== OsI_10996, NAD(P)-bd_dom domain-containing protein in Oryza sativa ==

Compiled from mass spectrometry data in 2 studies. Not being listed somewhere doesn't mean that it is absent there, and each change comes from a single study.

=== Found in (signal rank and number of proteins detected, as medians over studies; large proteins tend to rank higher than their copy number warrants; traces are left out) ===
  leaf | no. 6500 of 10000 (1 study)

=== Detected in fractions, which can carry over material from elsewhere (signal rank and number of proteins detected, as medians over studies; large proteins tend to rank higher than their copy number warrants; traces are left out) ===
  leaf sheath, plasma membrane | no. 330 of 1900 (1 study)
  leaf, plasma membrane | no. 400 of 2000 (1 study)